**Probable Molybdenum-pterin binding protein (MMP0628) in Methanococcus maripaludis**

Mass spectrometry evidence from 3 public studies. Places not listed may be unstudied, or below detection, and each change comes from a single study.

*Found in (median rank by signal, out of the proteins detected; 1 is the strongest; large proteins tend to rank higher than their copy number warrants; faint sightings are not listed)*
cultured cells	no. 350 of 730 (3 studies, 330 to 890)
cultured cells (Methanococcus maripaludis with Desulfovibrio vulgaris)	no. 790 of 3000 (1 study)

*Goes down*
HR2 coculture sample 300 vs ancestral coculture, in syntrophic coculture of Methanococcus maripaludis and Desulfovibrio vulgaris: 2.7× (n=5)